**O-Sulfotyrosine**

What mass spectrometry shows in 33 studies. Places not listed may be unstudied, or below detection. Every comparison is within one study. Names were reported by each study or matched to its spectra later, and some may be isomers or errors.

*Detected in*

  blood plasma (Homo sapiens) — 8 studies
  blood serum (Homo sapiens) — 5 studies
  urine (Homo sapiens) — 3 studies
  blood serum (Mus musculus) — 3 studies
  blood plasma (Mus musculus) — 3 studies
  feces (Homo sapiens) — 2 studies
  cecal contents (Mus musculus) — 2 studies
  right ventricle (Rattus norvegicus) — 2 studies
  edible part (Allium cepa) — 1 study
  edible part (Allium sativum) — 1 study
  skeletal muscle (Bos taurus) — 1 study
  MDCK cells (Canis lupus familiaris) — 1 study
  edible part (Capsicum annuum) — 1 study
  edible part (Cicer arietinum) — 1 study
  edible part (Glycine max) — 1 study
  blood serum (Homo sapiens with Plasmodium falciparum) — 1 study
  liver (Homo sapiens) — 1 study
  fallopian tube epithelial cells (Homo sapiens) — 1 study
  ovarian cancer cells (Homo sapiens) — 1 study
  cerebrospinal fluid (Homo sapiens) — 1 study
  edible part (Lactuca sativa) — 1 study
  cecal contents (Mus musculus with Clostridioides difficile) — 1 study
  lung (Mus musculus) — 1 study
  feces (Mus musculus) — 1 study
  blood plasma (Mus musculus with Plasmodium chabaudi) — 1 study
  cecum (Mus musculus with Escherichia coli) — 1 study
  cecum (Mus musculus) — 1 study
  cultured kidney cells (Mus musculus) — 1 study
  heart (Mus musculus) — 1 study
  colon mucosa (Mus musculus) — 1 study
  edible part (Musa acuminata) — 1 study
  edible part (Ocimum basilicum) — 1 study
  edible part (Phaseolus vulgaris) — 1 study
  edible part (Prunus persica) — 1 study
  hippocampus (Rattus norvegicus) — 1 study
  edible part (Solanum lycopersicum) — 1 study
  edible part (Spinacia oleracea) — 1 study
  edible part (Zea mays) — 1 study
  feces (microbial community with Homo sapiens) — 1 study

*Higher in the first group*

  STZ plus high-fat diet (STAM) vs control at 10 weeks of age — serum of male C57BL/6 STAM-model mice at 10 weeks of age — 1.5x (n=5)

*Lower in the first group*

  high-dose glucagon infusion 71 h vs before infusion — blood plasma of healthy adults with overweight or obesity — 1.6x (n=10)
  high-dose glucagon vs placebo, both at 71 h of infusion — blood plasma of healthy adults with overweight or obesity — 1.7x (n=10)
  30 h after C. difficile challenge vs before challenge — cecal content of cefoperazone-treated adult C57BL/6 mice — 1.9x (n=7)